# NCU02124 (Dienelactone hydrolase, variant), Neurospora crassa

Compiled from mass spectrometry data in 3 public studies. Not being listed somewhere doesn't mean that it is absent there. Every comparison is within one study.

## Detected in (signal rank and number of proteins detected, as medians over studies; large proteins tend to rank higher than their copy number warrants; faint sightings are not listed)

- conidia — rank 200 of 3600 (1 study)
- mycelium — rank 410 of 3600 (1 study)
- cultured cells — rank 710 of 3200 (2 studies, 380 to 1000)